Itpk1 Inositol-tetrakisphosphate 1-kinase, Rattus norvegicus [A0A0G2K7L4]

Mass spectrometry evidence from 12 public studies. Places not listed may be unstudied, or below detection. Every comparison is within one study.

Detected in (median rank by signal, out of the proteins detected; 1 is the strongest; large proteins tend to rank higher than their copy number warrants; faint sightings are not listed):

• INS-1E cells | rank 3400 of 10000 (1 study)
• PC12 cells | rank 2300 of 3900 (1 study)
• cortical neurons | rank 2200 of 3300 (2 studies, 1300 to 3000)
• spinal cord | rank 3200 of 6700 (2 studies, 2000 to 4300)
• hippocampus | rank 3600 of 8500 (2 studies, 3100 to 4100)
• NR8383 cells | rank 3600 of 6000 (1 study)
• neurointermediate lobe of pituitary | rank 4500 of 7000 (1 study)
• heart primordium | rank 4600 of 7200 (1 study)

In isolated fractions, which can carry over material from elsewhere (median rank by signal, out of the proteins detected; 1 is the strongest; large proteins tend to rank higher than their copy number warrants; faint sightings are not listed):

• INS-1E cells, cytoplasm | rank 1600 of 6800 (1 study)

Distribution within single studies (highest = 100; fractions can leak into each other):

• fractions of INS-1E cells: cytoplasm 100, whole 31, nucleus 3, membranes 2

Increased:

• 3 days of differentiation vs undifferentiated myoblasts [membrane-enriched fraction of rat L6 myoblast cell line differentiated into myotubes]: 1.4x (n=3)
• 7-day myotubes vs undifferentiated myoblasts [membrane-enriched fraction of rat L6 myoblast cell line differentiated into myotubes]: 1.4x (n=3)

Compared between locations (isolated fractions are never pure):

• cytoplasm vs total lysate [Rattus norvegicus INS-1E cells]: 2.2x higher (n=3)
• membrane fraction vs total lysate [Rattus norvegicus INS-1E cells]: 23x lower (n=3)
• nucleus vs total lysate [Rattus norvegicus INS-1E cells]: 12x lower (n=3)